**Sus scrofa RIPK2 – Receptor-interacting serine/threonine-protein kinase 2**

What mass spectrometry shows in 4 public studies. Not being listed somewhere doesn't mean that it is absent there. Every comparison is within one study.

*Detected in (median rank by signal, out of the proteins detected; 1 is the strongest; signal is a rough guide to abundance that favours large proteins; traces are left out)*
pancreatic ductal organoids	rank 3100 of 8300 (1 study)
pancreas	rank 3200 of 6500 (2 studies, 2500 to 3900)
pituitary gland	rank 4100 of 6400 (1 study)